CELE_H34I24.2 – CUB domain-containing protein in Caenorhabditis elegans [O76672]

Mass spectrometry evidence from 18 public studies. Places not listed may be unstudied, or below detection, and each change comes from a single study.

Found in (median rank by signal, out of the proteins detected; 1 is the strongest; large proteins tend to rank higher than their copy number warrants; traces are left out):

- intestine; rank 1100 of 2100 (1 study)
- adult worm; rank 1100 of 1900 (1 study)
- whole body; rank 2200 of 5100 (4 studies, 1100 to 2700)
- whole animal; rank 2300 of 5000 (3 studies, 2300 to 2700)
- whole organism; rank 2400 of 4500 (5 studies, 2100 to 3000)
- young adult; rank 2600 of 4900 (1 study)

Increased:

- adult day 10 vs adult day 1 — single whole adult Caenorhabditis elegans worms — 4.6x (n=10)
- adult day 10 vs adult day 5 — single whole adult Caenorhabditis elegans worms — 3x (n=10)
- UV-B (60 mJ/cm2, 6 h) vs mock treatment — whole L1 larvae of Caenorhabditis elegans (wild type N2) — 1.9x (n=5)
- UV-B (60 mJ/cm2, 6 h) vs mock treatment — whole L1 larvae of Caenorhabditis elegans lin-52(n771) mutants — 1.7x (n=5)
- day 6 vs day 0, wild type — insoluble protein aggregates from Caenorhabditis elegans — 1.7x (n=3)
- day 15 vs day 1 of adulthood, wild type — whole adult C. elegans worms — 1.7x (n=4)
- daf-2(e1370) vs wild type, both at day 15 of adulthood — whole adult C. elegans worms — 1.6x (n=4)
- adult day 12 vs adult day 2, both control RNAi — whole adult Caenorhabditis elegans worms fed E. coli HT115 — 1.5x (n=5)
- 200 µg/mL silica nanoparticles vs water mock control — whole 4-day-old adult Caenorhabditis elegans EG1285 unc-47p::GFP GABAergic reporter worms — 3.4x (n=6)

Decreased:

- ncl-1 RNAi vs control RNAi at adult day 6 — whole adult Caenorhabditis elegans worms fed E. coli HT115 — 1.6x (n=5)

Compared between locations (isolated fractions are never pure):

- gonad vs intestine — Caenorhabditis elegans — quantified only in intestine (n=3)